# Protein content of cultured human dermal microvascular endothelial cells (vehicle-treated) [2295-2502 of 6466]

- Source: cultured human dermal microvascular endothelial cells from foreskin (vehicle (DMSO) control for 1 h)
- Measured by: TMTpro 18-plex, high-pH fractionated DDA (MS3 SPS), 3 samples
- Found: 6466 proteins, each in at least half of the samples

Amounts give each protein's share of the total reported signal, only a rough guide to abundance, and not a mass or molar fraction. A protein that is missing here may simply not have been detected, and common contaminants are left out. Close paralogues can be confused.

- ALYREF, THO complex subunit 4; 0.012%
- TAOK1, Serine/threonine-protein kinase TAO1; 0.012%
- KDM3B, Lysine-specific demethylase 3B; 0.012%
- SH3BGRL3, SH3 domain-binding glutamic acid-rich-like protein 3; 0.012%
- CDC40, Pre-mRNA-processing factor 17; 0.012%
- EPB41L1, Band 4.1-like protein 1; 0.012%
- MSTO1, Protein misato homolog 1; 0.012%
- BCAT2, Branched-chain-amino-acid aminotransferase, mitochondrial; 0.012%
- KALRN, Kalirin; 0.011%
- TIAL1, Nucleolysin TIAR; 0.011%
- TGFBRAP1, Transforming growth factor-beta receptor-associated protein 1; 0.011%
- GIT2, ARF GTPase-activating protein GIT2; 0.011%
- UCHL3, Ubiquitin carboxyl-terminal hydrolase isozyme L3; 0.011%
- MT-CO2, Cytochrome c oxidase subunit 2; 0.011%
- TSNAX, Translin-associated protein X; 0.011%
- PPP1R2, Protein phosphatase inhibitor 2; 0.011%
- L3HYPDH, Trans-3-hydroxy-L-proline dehydratase; 0.011%
- VPS53, Vacuolar protein sorting-associated protein 53 homolog; 0.011%
- LAMA5, Laminin subunit alpha-5; 0.011%
- LANCL2, LanC-like protein 2; 0.011%
- SLC25A5, ADP/ATP translocase 2; 0.011%
- ACBD5, Acyl-CoA-binding domain-containing protein 5; 0.011%
- COG2, Conserved oligomeric Golgi complex subunit 2; 0.011%
- MICU1, Calcium uptake protein 1, mitochondrial; 0.011%
- FNDC3B, Fibronectin type III domain-containing protein 3B; 0.011%
- LTN1, E3 ubiquitin-protein ligase listerin; 0.011%
- MORF4L2, Mortality factor 4-like protein 2; 0.011%
- RAPGEF2, Rap guanine nucleotide exchange factor 2; 0.011%
- SNF8, Vacuolar-sorting protein SNF8; 0.011%
- RAVER1, Ribonucleoprotein PTB-binding 1; 0.011%
- MAGI1, Membrane-associated guanylate kinase, WW and PDZ domain-containing protein 1; 0.011%
- TAB1, TGF-beta-activated kinase 1 and MAP3K7-binding protein 1; 0.011%
- PRDX4, Peroxiredoxin-4; 0.011%
- BECN1, Beclin-1; 0.011%
- VPS18, Vacuolar protein sorting-associated protein 18 homolog; 0.011%
- BACC1, BPTF-associated chromatin complex component 1; 0.011%
- GIPC1, PDZ domain-containing protein GIPC1; 0.011%
- IGFBP7, Insulin-like growth factor-binding protein 7; 0.011%
- ARHGAP35, Rho GTPase-activating protein 35; 0.011%
- CADPS2, Calcium-dependent secretion activator 2; 0.011%
- SRGAP2, SLIT-ROBO Rho GTPase-activating protein 2; 0.011%
- ARMCX2, Armadillo repeat-containing X-linked protein 2; 0.011%
- URB1, Nucleolar pre-ribosomal-associated protein 1; 0.011%
- FAT4, Protocadherin Fat 4; 0.011%
- ASH2L, Set1/Ash2 histone methyltransferase complex subunit ASH2; 0.011%
- PSMB1, Proteasome subunit beta type-1; 0.011%
- SNRPC, U1 small nuclear ribonucleoprotein C; 0.011%
- ZC3H14, Zinc finger CCCH domain-containing protein 14; 0.011%
- GSDME, Gasdermin-E; 0.011%
- RAB5A, Ras-related protein Rab-5A; 0.011%
- AP1S1, AP-1 complex subunit sigma-1A; 0.011%
- MOSPD2, Motile sperm domain-containing protein 2; 0.011%
- AP1S2, AP-1 complex subunit sigma-2; 0.011%
- NOP14, Nucleolar protein 14; 0.011%
- SP100, Nuclear autoantigen Sp-100; 0.011%
- PCK2, Phosphoenolpyruvate carboxykinase [GTP], mitochondrial; 0.011%
- RPS25, Small ribosomal subunit protein eS25; 0.011%
- NDUFS4, NADH dehydrogenase [ubiquinone] iron-sulfur protein 4, mitochondrial; 0.011%
- NUP37, Nucleoporin Nup37; 0.011%
- NRBP1, Nuclear receptor-binding protein; 0.011%
- AHR, Aryl hydrocarbon receptor; 0.011%
- FAHD2A, Oxaloacetate tautomerase FAHD2A, mitochondrial; 0.011%
- BIN1, Myc box-dependent-interacting protein 1; 0.011%
- ICAM1, Intercellular adhesion molecule 1; 0.011%
- TAOK2, Serine/threonine-protein kinase TAO2; 0.011%
- MIPEP, Mitochondrial intermediate peptidase; 0.011%
- COG5, Conserved oligomeric Golgi complex subunit 5; 0.011%
- PTDSS1, Phosphatidylserine synthase 1; 0.011%
- EWSR1, RNA-binding protein EWS; 0.011%
- EIF1AY, Eukaryotic translation initiation factor 1A, Y-chromosomal; 0.011%
- RBM34, RNA-binding protein 34; 0.011%
- CTR9, RNA polymerase-associated protein CTR9 homolog; 0.011%
- NUDT21, Cleavage and polyadenylation specificity factor subunit 5; 0.011%
- NFS1, Cysteine desulfurase; 0.011%
- DDX47, Probable ATP-dependent RNA helicase DDX47; 0.011%
- LPP, Lipoma-preferred partner; 0.011%
- ZNFX1, NFX1-type zinc finger-containing protein 1; 0.011%
- ARL2, ADP-ribosylation factor-like protein 2; 0.011%
- TRIM21, E3 ubiquitin-protein ligase TRIM21; 0.011%
- ATP6V1H, V-type proton ATPase subunit H; 0.011%
- UBE2H, Ubiquitin-conjugating enzyme E2 H; 0.011%
- BOP1, Ribosome biogenesis protein BOP1; 0.011%
- TRIM16, Tripartite motif-containing protein 16; 0.011%
- ANKS1A, Ankyrin repeat and SAM domain-containing protein 1A; 0.011%
- ERBIN, Erbin; 0.011%
- CNTNAP3, Contactin-associated protein-like 3; 0.011%
- PPFIA1, Liprin-alpha-1; 0.011%
- AK5, Adenylate kinase isoenzyme 5; 0.011%
- DHX16, Pre-mRNA-splicing factor ATP-dependent RNA helicase DHX16; 0.011%
- DNTTIP2, Deoxynucleotidyltransferase terminal-interacting protein 2; 0.011%
- MAPK14, Mitogen-activated protein kinase 14; 0.011%
- AARS2, Alanine--tRNA ligase, mitochondrial; 0.011%
- LIG4, DNA ligase 4; 0.011%
- EIF4E, Eukaryotic translation initiation factor 4E; 0.011%
- POLR1A, DNA-directed RNA polymerase I subunit RPA1; 0.011%
- MLKL, Mixed lineage kinase domain-like protein; 0.011%
- FN3KRP, Ketosamine-3-kinase; 0.011%
- PON2, Serum paraoxonase/arylesterase 2; 0.011%
- STK4, Serine/threonine-protein kinase 4; 0.011%
- RIPOR1, Rho family-interacting cell polarization regulator 1; 0.011%
- PIGK, GPI-anchor transamidase; 0.011%
- FIBP, Acidic fibroblast growth factor intracellular-binding protein; 0.011%
- SIPA1, Signal-induced proliferation-associated protein 1; 0.011%
- SRM, Spermidine synthase; 0.011%
- HADH, Hydroxyacyl-coenzyme A dehydrogenase, mitochondrial; 0.011%
- PHLDB2, Pleckstrin homology-like domain family B member 2; 0.011%
- PRKD2, Serine/threonine-protein kinase D2; 0.011%
- CDC27, Cell division cycle protein 27 homolog; 0.011%
- FAM98B, Protein FAM98B; 0.011%
- ARF5, ADP-ribosylation factor 5; 0.011%
- HMGCL, Hydroxymethylglutaryl-CoA lyase, mitochondrial; 0.011%
- SNX3, Sorting nexin-3; 0.011%
- RMND1, Required for meiotic nuclear division protein 1 homolog; 0.011%
- RWDD1, RWD domain-containing protein 1; 0.011%
- PPID, Peptidyl-prolyl cis-trans isomerase D; 0.011%
- POLDIP3, Polymerase delta-interacting protein 3; 0.011%
- C15orf40, UPF0235 protein C15orf40; 0.011%
- P4HA2, Prolyl 4-hydroxylase subunit alpha-2; 0.011%
- MTAP, S-methyl-5'-thioadenosine phosphorylase; 0.011%
- TIMM10, Mitochondrial import inner membrane translocase subunit Tim10; 0.011%
- KIFBP, KIF-binding protein; 0.011%
- SNRPG, Small nuclear ribonucleoprotein G; 0.011%
- STAG2, Cohesin subunit SA-2; 0.011%
- PCDH1, Protocadherin-1; 0.011%
- HEBP2, Heme-binding protein 2; 0.011%
- TSN, Translin; 0.011%
- CYRIA, CYFIP-related Rac1 interactor A; 0.011%
- VPS33A, Vacuolar protein sorting-associated protein 33A; 0.011%
- FKBP7, Peptidyl-prolyl cis-trans isomerase FKBP7; 0.011%
- MKRN2, E3 ubiquitin-protein ligase makorin-2; 0.011%
- OGA, Protein O-GlcNAcase; 0.011%
- RPS6KA1, Ribosomal protein S6 kinase alpha-1; 0.011%
- TRIM24, Transcription intermediary factor 1-alpha; 0.011%
- LTBP1, Latent-transforming growth factor beta-binding protein 1; 0.011%
- PRRC2B, Protein PRRC2B; 0.011%
- NDUFA6, NADH dehydrogenase [ubiquinone] 1 alpha subcomplex subunit 6; 0.011%
- EXOC6B, Exocyst complex component 6B; 0.011%
- COMMD3, COMM domain-containing protein 3; 0.011%
- SELENOH, Selenoprotein H; 0.011%
- METTL3, N(6)-adenosine-methyltransferase catalytic subunit METTL3; 0.011%
- ACAA1, 3-ketoacyl-CoA thiolase, peroxisomal; 0.011%
- FTL, Ferritin light chain; 0.011%
- PCYT2, Ethanolamine-phosphate cytidylyltransferase; 0.011%
- PANK4, 4'-phosphopantetheine phosphatase; 0.011%
- EML4, Echinoderm microtubule-associated protein-like 4; 0.011%
- RAPH1, Ras-associated and pleckstrin homology domains-containing protein 1; 0.011%
- GMFG, Glia maturation factor gamma; 0.011%
- IPO11, Importin-11; 0.011%
- MRPL48, Large ribosomal subunit protein mL48; 0.011%
- FTH1, Ferritin heavy chain; 0.011%
- GNL1, Guanine nucleotide-binding protein-like 1; 0.011%
- ARHGAP31, Rho GTPase-activating protein 31; 0.011%
- AGO2, Protein argonaute-2; 0.011%
- PTK7, Inactive tyrosine-protein kinase 7; 0.011%
- INTS7, Integrator complex subunit 7; 0.011%
- OCIAD2, OCIA domain-containing protein 2; 0.011%
- PIN1, Peptidyl-prolyl cis-trans isomerase NIMA-interacting 1; 0.011%
- SAMD9, Sterile alpha motif domain-containing protein 9; 0.011%
- CDK12, Cyclin-dependent kinase 12; 0.011%
- GNPAT, Dihydroxyacetone phosphate acyltransferase; 0.011%
- CSTF1, Cleavage stimulation factor subunit 1; 0.011%
- GGCT, Gamma-glutamylcyclotransferase; 0.011%
- FAM107B, Protein FAM107B; 0.011%
- PPT1, Palmitoyl-protein thioesterase 1; 0.011%
- THUMPD3, tRNA (guanine(6)-N(2))-methyltransferase THUMP3; 0.011%
- NOP16, Nucleolar protein 16; 0.011%
- MAPK9, Mitogen-activated protein kinase 9; 0.011%
- FHL1, Four and a half LIM domains protein 1; 0.011%
- MPI, Mannose-6-phosphate isomerase; 0.011%
- CRYBG1, Beta/gamma crystallin domain-containing protein 1; 0.011%
- TRAPPC12, Trafficking protein particle complex subunit 12; 0.011%
- PDP1, [Pyruvate dehydrogenase [acetyl-transferring]]-phosphatase 1, mitochondrial; 0.011%
- DENND3, DENN domain-containing protein 3; 0.011%
- TSFM, Elongation factor Ts, mitochondrial; 0.011%
- GET4, Golgi to ER traffic protein 4 homolog; 0.011%
- HAGH, Hydroxyacylglutathione hydrolase, mitochondrial; 0.011%
- SMTN, Smoothelin; 0.011%
- MNAT1, CDK-activating kinase assembly factor MAT1; 0.011%
- RPL36, Large ribosomal subunit protein eL36; 0.011%
- PC, Pyruvate carboxylase, mitochondrial; 0.011%
- PLA2G4A, Cytosolic phospholipase A2; 0.011%
- CSNK2B, Casein kinase II subunit beta; 0.011%
- APOOL, MICOS complex subunit MIC27; 0.011%
- HID1, Protein HID1; 0.011%
- H2AZ2, Histone H2A.V; 0.011%
- ADSL, Adenylosuccinate lyase; 0.01%
- DNAJC5, DnaJ homolog subfamily C member 5; 0.01%
- NDUFS6, NADH dehydrogenase [ubiquinone] iron-sulfur protein 6, mitochondrial; 0.01%
- THADA, tRNA (32-2'-O)-methyltransferase regulator THADA; 0.01%
- MRPL15, Large ribosomal subunit protein uL15m; 0.01%
- POLR1E, DNA-directed RNA polymerase I subunit RPA49; 0.01%
- RIOK2, Serine/threonine-protein kinase RIO2; 0.01%
- UBR5, E3 ubiquitin-protein ligase UBR5; 0.01%
- ALAD, Delta-aminolevulinic acid dehydratase; 0.01%
- ARFGAP2, ADP-ribosylation factor GTPase-activating protein 2; 0.01%
- ASMTL, Probable bifunctional dTTP/UTP pyrophosphatase/methyltransferase protein; 0.01%
- ENDOD1, Endonuclease domain-containing 1 protein; 0.01%
- ATP8B1, Phospholipid-transporting ATPase IC; 0.01%
- PPAT, Amidophosphoribosyltransferase; 0.01%
- NUB1, NEDD8 ultimate buster 1; 0.01%
- NKRF, NF-kappa-B-repressing factor; 0.01%
- ATP11C, Phospholipid-transporting ATPase IG; 0.01%
- PTPN14, Tyrosine-protein phosphatase non-receptor type 14; 0.01%
- TPT1, Translationally-controlled tumor protein; 0.01%
- EPHB4, Ephrin type-B receptor 4; 0.01%
- EEFSEC, Selenocysteine-specific elongation factor; 0.01%
- PIN4, Peptidyl-prolyl cis-trans isomerase NIMA-interacting 4; 0.01%
- PTRHD1, Putative peptidyl-tRNA hydrolase PTRHD1; 0.01%